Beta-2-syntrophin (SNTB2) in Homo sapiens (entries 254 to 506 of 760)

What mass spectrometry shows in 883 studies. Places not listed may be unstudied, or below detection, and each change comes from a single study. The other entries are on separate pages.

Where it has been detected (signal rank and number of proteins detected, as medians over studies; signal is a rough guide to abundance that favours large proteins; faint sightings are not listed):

- renal proximal tubular epithelial cells (Homo sapiens with BK polyomavirus) [#2400 of 7500 (1 study)]
- HFFF-TERT fibroblasts (Homo sapiens with human cytomegalovirus) [#2100 of 5800 (1 study)]
- lung tumor [#1900 of 4700 (5 studies, 1600 to 2300)]
- medulloblastoma tumor [#2600 of 8300 (1 study)]
- renal proximal tubular epithelial cells [#2500 of 7500 (1 study)]
- A-498 cells [#2100 of 5300 (2 studies, 1900 to 2300)]
- D283 Med cells [#2800 of 9600 (1 study)]
- BJ fibroblasts [#1400 of 2500 (1 study)]
- HEK293 Flp-In cells [#2600 of 8400 (1 study)]
- white matter [#2100 of 5200 (2 studies, 1900 to 2300)]
- giant cell tumor of bone cells [#2400 of 7000 (1 study)]
- MCF7 and T47D cells [#2500 of 7400 (1 study)]
- U2OS cells [#2400 of 6700 (11 studies, middle half 2100 to 2700)]
- LP-1 cells [#2600 of 8100 (1 study)]
- MDA-MB-231 cells [#2200 of 5700 (23 studies, middle half 1800 to 2700)]
- MDA-MB-415 cells [#1800 of 4000 (1 study)]
- HSMM-C3 cells [#1900 of 4100 (1 study)]
- SNU-423 cells [#2400 of 6600 (1 study)]
- placenta barrier model [#2500 of 7000 (1 study)]
- OECM-1 cells [#2400 of 6700 (1 study)]
- H4 cells [#2100 of 5100 (1 study)]
- pancreatic cancer cells [#2300 of 6300 (3 studies, 1700 to 4200)]
- frontal cortex [#2200 of 5500 (2 studies, 1700 to 2700)]
- temporal cortex [#2100 of 4800 (2 studies, 2000 to 2100)]
- T24 cells [#2600 of 7700 (2 studies, 1600 to 3700)]
- adipose-derived stem cells [#1700 of 3100 (1 study)]
- keratinocytes [#2000 of 4400 (2 studies, 1800 to 2200)]
- HaCaT cells [#2500 of 7100 (4 studies, 2100 to 3500)]
- granulosa cells [#2200 of 5200 (2 studies, 1700 to 2600)]
- colon mucosa [#1800 of 3700 (4 studies, 1500 to 2100)]
- SNU-C5 cells (Homo sapiens with Escherichia coli) [#2900 of 9100 (1 study)]
- HEK293 cells [#2500 of 6900 (35 studies, middle half 2300 to 3200)]
- SK-MEL-2 cells [#2500 of 6600 (1 study)]
- MCF10A cells [#2600 of 7200 (5 studies, 1800 to 3500)]
- OE33 cells [#2100 of 4600 (2 studies, 1900 to 2200)]
- glioblastoma stem cells [#1500 of 2500 (1 study)]
- cerebral organoids [#2600 of 7200 (4 studies, 1700 to 3700)]
- T-ALL cells [#2700 of 7500 (1 study)]
- Panc-1 cells [#2500 of 6600 (5 studies, 1900 to 3600)]
- SK-OV-3 cells [#2200 of 4900 (2 studies, 1900 to 2400)]
- jejunal enteroids [#2500 of 6700 (1 study)]
- T47D cells [#2400 of 5700 (4 studies, 2100 to 2900)]
- skull bone marrow [#2100 of 4300 (1 study)]
- hESC-derived organoids [#2600 of 7200 (1 study)]
- HMEC-1 cells [#1800 of 3300 (1 study)]
- HMC3 cells [#2800 of 8100 (2 studies, 2200 to 3400)]
- EGI-1 cells [#2400 of 5800 (1 study)]
- SW480 cells [#2600 of 6900 (7 studies, 1900 to 4900)]
- KM12L4a cells [#2400 of 5600 (1 study)]
- Huh7 cells (Homo sapiens with SARS coronavirus) [#2500 of 6500 (1 study)]
- hTERT-BJ-5ta fibroblasts [#1500 of 2300 (1 study)]
- SK-MEL-147 cells [#2800 of 8000 (1 study)]
- MCF-7 cells [#2500 of 6400 (19 studies, middle half 1800 to 2900)]
- ES-2 cells [#2200 of 4800 (1 study)]
- WI-38 cells [#1600 of 2500 (1 study)]
- Huh7 cells (Homo sapiens with MERS coronavirus) [#2600 of 6900 (1 study)]
- melanoma tumor [#1700 of 2700 (1 study)]
- H1299 cells [#2700 of 7300 (3 studies, 1600 to 3100)]
- choroid plexus organoids [#2500 of 6300 (1 study)]
- BLM cells [#2800 of 7700 (1 study)]
- lentoid bodies [#3000 of 8700 (1 study)]
- epithelium overlying fibroblastic foci [#1600 of 2500 (1 study)]
- Hep3B2.1-7 cells [#2600 of 6600 (1 study)]
- medulloblastoma [#2800 of 7700 (2 studies, 2500 to 3100)]
- myotubes [#1900 of 3700 (2 studies, 1400 to 2400)]
- LM3 cells [#2300 of 5300 (1 study)]
- DLD-1 cells [#2600 of 6600 (5 studies, 1300 to 3900)]
- gastric cancer cell lines [#2800 of 7500 (1 study)]
- rectal cancer [#2000 of 4000 (1 study)]
- patient-derived tumoroids [#2600 of 6600 (1 study)]
- skull [#2100 of 4200 (2 studies, 1300 to 2900)]
- metastatic pancreatic ductal adenocarcinoma tumor [#2700 of 7000 (1 study)]
- AC16 cells (Homo sapiens with Severe acute respiratory syndrome coronavirus 2) [#2100 of 4400 (1 study)]
- NCI-H660 cells [#3200 of 9500 (1 study)]
- HFF cells infected with parasites (Toxoplasma gondii with Homo sapiens) [#2100 of 4000 (1 study)]
- OCI-Ly1 cells [#2900 of 7900 (1 study)]
- SNU-C5 cells [#2900 of 8000 (1 study)]
- KM12 cells [#2400 of 5500 (2 studies, 2100 to 2800)]
- HLE-B3 cells [#2200 of 4600 (1 study)]
- urothelial cells [#2800 of 7500 (1 study)]
- spleen [#1900 of 3200 (1 study)]
- GAMG cells [#2700 of 7000 (2 studies, 2500 to 3000)]
- hippocampus [#2100 of 4200 (3 studies, 940 to 2600)]
- urothelial cells (Homo sapiens with BK polyomavirus) [#2800 of 7500 (1 study)]
- iPSC-derived cardioids [#2200 of 4600 (1 study)]
- A549 cells (Homo sapiens with Influenza A virus) [#2800 of 7100 (4 studies, 1000 to 2900)]
- HCT116 cells [#2600 of 6100 (20 studies, middle half 2400 to 3200)]
- HEK293A cells [#2200 of 4400 (1 study)]
- Caco-2 cells (Homo sapiens with Severe acute respiratory syndrome coronavirus 2) [#2300 of 4900 (3 studies, 1600 to 3100)]
- Ishikawa cells [#2700 of 6800 (1 study)]
- Panc 10.05 cells [#2500 of 5500 (1 study)]
- temporal lobe [#2000 of 3800 (1 study)]
- skin organoid epidermis [#2800 of 7100 (1 study)]
- bone marrow mesenchymal progenitor cells [#2000 of 3500 (1 study)]
- T-REx-293 cells [#2800 of 7100 (2 studies, 2600 to 3100)]
- ECRF24 cells [#2000 of 3300 (1 study)]
- trophectoderm stem cells [#1900 of 3000 (1 study)]
- SKOV3-IP1 cells [#2700 of 6300 (1 study)]
- diffuse intrinsic pontine glioma cells [#2100 of 3800 (1 study)]
- A549 cells (Homo sapiens with Simian adenovirus Y25 with Severe acute respiratory syndrome coronavirus 2) [#2800 of 6400 (1 study)]
- OVSAHO cells [#2400 of 5000 (1 study)]
- BxPC-3 cells [#2000 of 3400 (2 studies)]
- VCaP cells [#2700 of 6300 (2 studies, 2100 to 3300)]
- HT-29 cells [#3100 of 8300 (4 studies, 2700 to 3600)]
- substantia nigra [#2500 of 5200 (1 study)]
- embryonic stem cells [#3100 of 8000 (4 studies, 2600 to 3200)]
- Calu-3 cells [#3000 of 7400 (2 studies, 2300 to 3700)]
- neural stem cells [#3200 of 8400 (2 studies, 3000 to 3400)]
- HFF-1 cells (Homo sapiens with Monkeypox virus) [#1900 of 3000 (1 study)]
- limbal epithelial stem cells [#2200 of 4100 (1 study)]
- cerebral cortex [#2600 of 5600 (3 studies, 1100 to 3100)]
- Mast97 cells [#3300 of 8700 (1 study)]
- myocardium [#1900 of 2800 (1 study)]
- CaOV3 cells [#2500 of 5000 (1 study)]
- epidermal keratinocytes [#2100 of 3400 (2 studies, 1800 to 2300)]
- bladder cancer cell lines [#2500 of 4900 (1 study)]
- LPS141 cells [#2900 of 6600 (1 study)]
- monocyte-derived macrophages [#2700 of 5800 (5 studies, 2200 to 4000)]
- UM-UC-3 cells [#2000 of 3100 (1 study)]
- medulla oblongata [#1900 of 2900 (1 study)]
- HMy2.C1R cells [#3200 of 7700 (1 study)]
- SEM cells [#3200 of 8100 (1 study)]
- WM239A cells [#3000 of 7200 (1 study)]
- A1847 cells [#2400 of 4400 (1 study)]
- teratoma [#2100 of 3400 (1 study)]
- BE(2)-C cells [#3100 of 7400 (1 study)]
- cytotrophoblast progenitor cells [#2000 of 2900 (1 study)]
- HEK293T cells [#2900 of 6300 (27 studies, middle half 2300 to 3200)]
- endometrium [#2300 of 4000 (1 study)]
- NB1 cells [#3300 of 8300 (2 studies, 3300 to 3400)]
- organotypic epidermis [#3000 of 6700 (1 study)]
- MV4-11 cells [#3400 of 8400 (2 studies, 1700 to 5000)]
- neuroepithelial stem cells [#2100 of 3200 (1 study)]
- adipose tissue mast cells [#2000 of 3000 (1 study)]
- nasal epithelium ALI culture [#2400 of 4300 (1 study)]
- A549 cells (Homo sapiens with Influenza B virus) [#2700 of 5300 (1 study)]
- HCC1937 cells [#2400 of 4100 (1 study)]
- RH36 cells [#2400 of 4300 (1 study)]
- KURAMOCHI cells [#2600 of 5100 (1 study)]
- SH-SY5Y cells [#3300 of 8000 (10 studies, middle half 2900 to 3900)]
- SU.86.86 cells [#3300 of 7900 (1 study)]
- MEL202 R625G-DEG cells [#3300 of 7900 (1 study)]
- H226 cells [#2100 of 3100 (1 study)]
- nasal epithelium ALI culture (Homo sapiens with Severe acute respiratory syndrome coronavirus 2) [#2500 of 4300 (1 study)]
- transplanted colon organoids [#2600 of 4700 (1 study)]
- HGEK-16 gingival keratinocytes (Homo sapiens with Aggregatibacter aphrophilus with Aggregatibacter actinomycetemcomitans) [#2200 of 3300 (1 study)]
- colorectal cancer organoids [#3000 of 6300 (2 studies, 2000 to 4000)]
- induced pluripotent stem cells [#3300 of 7800 (10 studies, middle half 3300 to 4400)]
- BT-474 cells [#2900 of 5800 (4 studies, 2400 to 3100)]
- stem cell-derived islets [#2600 of 4700 (1 study)]
- C-28/I2 cells [#2300 of 3800 (1 study)]
- Ewing sarcoma xenograft tumors (Homo sapiens with Mus musculus) [#2800 of 5600 (1 study)]
- K029A cells [#3100 of 6600 (1 study)]
- KYSE-270 cells [#3500 of 8300 (1 study)]
- GSC456 glioblastoma stem cells [#3200 of 7000 (1 study)]
- colon organoids [#3300 of 7500 (1 study)]
- KCNR cells [#3600 of 8700 (1 study)]
- low-grade serous ovarian carcinoma cell lines [#2800 of 5500 (1 study)]
- trophectoderm-like cells [#3600 of 8600 (1 study)]
- liver metastasis [#3200 of 7000 (1 study)]
- MCF7-TR cells [#2200 of 3100 (1 study)]
- cultured cancer cells [#3500 of 8300 (1 study)]
- pluripotent stem cells [#2900 of 5600 (1 study)]
- enteroids [#3100 of 6300 (1 study)]
- HUVEC-CS cells [#3000 of 5900 (1 study)]
- neural progenitor cells [#3400 of 7500 (2 studies, 3000 to 3700)]
- MDA-MB-468 cells [#3500 of 8200 (2 studies, 3200 to 3800)]
- HGEK-16 gingival keratinocytes (Homo sapiens with Aggregatibacter aphrophilus) [#2200 of 3300 (1 study)]
- iPSC-derived myoblasts [#3000 of 5700 (1 study)]
- parietal cortex [#2400 of 3700 (1 study)]
- HCCLM3 cells [#3000 of 5800 (1 study)]
- HGEK-16 gingival keratinocytes (Homo sapiens with Aggregatibacter actinomycetemcomitans) [#2300 of 3300 (1 study)]
- HEK293T cells (Homo sapiens with Severe acute respiratory syndrome coronavirus 2) [#2900 of 5200 (1 study)]
- NCI-H1650 cells [#2300 of 3300 (1 study)]
- differentiated neural progenitor cells [#3100 of 5900 (1 study)]
- paraganglioma [#2300 of 3500 (1 study)]
- HepAD38 cells [#2600 of 4400 (1 study)]
- liver [#2800 of 4900 (13 studies, middle half 2600 to 3200)]
- blastocyst [#3000 of 5800 (1 study)]
- MM.1S cells [#3300 of 6800 (5 studies, 2500 to 4000)]
- NALM-6 cells [#3600 of 8100 (1 study)]
- MDA-MB-231-LM2 cells [#3000 of 5600 (1 study)]
- ERα-CALUX cells [#2800 of 4700 (1 study)]
- Calu-3 cells (Homo sapiens with Severe acute respiratory syndrome coronavirus 2) [#3500 of 7400 (3 studies, 2100 to 3800)]
- SK-BR-3 cells [#3100 of 5600 (1 study)]
- induced neurons [#3600 of 7600 (3 studies, 2800 to 5000)]
- stem cell-derived cardiomyocyte aggregates [#2600 of 4000 (1 study)]
- 22Rv1 cells [#3200 of 6000 (5 studies, 2200 to 4600)]
- ileum [#2500 of 3500 (1 study)]
- embryoid bodies [#3500 of 7200 (1 study)]
- premotor cortex [#2500 of 3700 (1 study)]
- OVCAR-8 cells [#3300 of 6300 (2 studies, 2800 to 3900)]
- occipital cortex [#2600 of 3800 (1 study)]
- A549-ACE2 cells [#3200 of 5700 (3 studies, 2500 to 3400)]
- RKO cells [#3600 of 7100 (4 studies, 2200 to 4400)]
- A549-ACE2 cells (Homo sapiens with Severe acute respiratory syndrome coronavirus 2) [#3200 of 5700 (3 studies, 2600 to 3400)]
- iPSC-derived astrocytes (Homo sapiens with JC polyomavirus) [#3700 of 7600 (1 study)]
- pelvis [#3100 of 5400 (1 study)]
- iPSC-derived macrophages [#3600 of 7200 (2 studies)]
- HaCaT cells (Homo sapiens with Human alphaherpesvirus 1) [#3300 of 5800 (1 study)]
- T cells [#3100 of 5400 (1 study)]
- tonsil [#3000 of 5000 (1 study)]
- LS180 cells [#4500 of 11000 (1 study)]
- head and neck squamous cell carcinoma tumor [#4100 of 9200 (1 study)]
- iPSC-derived midbrain dopaminergic neurons [#3600 of 6800 (2 studies, 3100 to 4000)]
- AGS cells [#3100 of 5300 (3 studies, 2800 to 3400)]
- bronchial epithelial cells [#2900 of 4600 (2 studies, 2500 to 3400)]
- Jurkat cells [#3800 of 7600 (6 studies, 2400 to 4700)]
- hepatocytes [#3100 of 5200 (2 studies, 2600 to 3700)]
- A549-ACE2 cells (Homo sapiens with Severe acute respiratory syndrome-related coronavirus) [#3300 of 5700 (1 study)]
- colon goblet cells [#3600 of 6800 (1 study)]
- LS174T cells [#3400 of 6000 (1 study)]
- Huh7 cells (Homo sapiens with Severe acute respiratory syndrome coronavirus 2) [#3800 of 7600 (1 study)]
- N/TERT keratinocytes [#3000 of 4700 (1 study)]
- blood neutrophils [#3000 of 4500 (2 studies, 2700 to 3200)]
- CD4+ T cells [#3900 of 7700 (2 studies, 3200 to 4600)]
- SK-N-BE(2) cells [#3600 of 6600 (2 studies, 3500 to 3600)]
- tumor pericytes [#3300 of 5600 (1 study)]
- Ramos cells [#3700 of 6700 (2 studies)]
- iPSC-derived neurons [#4000 of 8100 (3 studies, 3400 to 4400)]
- vertebra [#3400 of 5700 (1 study)]
- 293T cells [#3900 of 7600 (1 study)]
- bronchial epithelial cells (Homo sapiens with Severe acute respiratory syndrome-related coronavirus) [#3300 of 5400 (1 study)]
- AMO-1 cells [#3300 of 5300 (1 study)]
- GP2d cells [#3600 of 6200 (1 study)]
- 293T cells (Homo sapiens with Severe acute respiratory syndrome coronavirus 2) [#3900 of 7600 (1 study)]
- bronchial epithelial cells (Homo sapiens with Severe acute respiratory syndrome coronavirus 2) [#3300 of 5400 (1 study)]
- kidney organoids [#2900 of 4200 (1 study)]
- Huh7 xenograft tumor (Homo sapiens with Mus musculus) [#3000 of 4400 (1 study)]
- MEG-01 cells [#3900 of 7300 (2 studies, 3500 to 4300)]
- HL-60 cells [#3500 of 5900 (1 study)]
- MAST109 cells [#4300 of 8700 (1 study)]
- H441 cells [#4100 of 7700 (2 studies, 3900 to 4300)]
- colon cancer cells [#3600 of 6100 (1 study)]
- IGROV1 cells [#3300 of 5200 (1 study)]
- SK-N-BE(2) cells (Homo sapiens with Human alphaherpesvirus 3) [#3500 of 5600 (1 study)]
- pelvis bone marrow [#3500 of 5500 (1 study)]
- liver spheroids [#3600 of 5900 (1 study)]
- iPSC-derived cardiac cells [#3900 of 6800 (1 study)]
- 143B cells [#3200 of 4500 (1 study)]
- DAOY cells [#3700 of 5900 (2 studies, 2700 to 4600)]
- K562 cells [#4100 of 7600 (10 studies, middle half 3600 to 4600)]
- Burkitt lymphoma tumor [#3300 of 4900 (1 study)]
- cardiac organoids [#3500 of 5100 (2 studies, 2500 to 4400)]
- EBC-1 cells [#4100 of 7100 (1 study)]
- HPNE cells [#3400 of 4900 (1 study)]
- lymphoma cell lines [#4700 of 9100 (1 study)]
- CD8+ CAR-T cells [#3900 of 6400 (1 study)]
- LS1034 cells [#4400 of 7900 (1 study)]
- iPSC-derived neuronal cells [#4400 of 7600 (1 study)]
- Ewing sarcoma cells [#4300 of 7300 (1 study)]
- luminal progenitor cells [#3800 of 5800 (1 study)]
- iPSC-derived dopaminergic neurons [#4700 of 8800 (1 study)]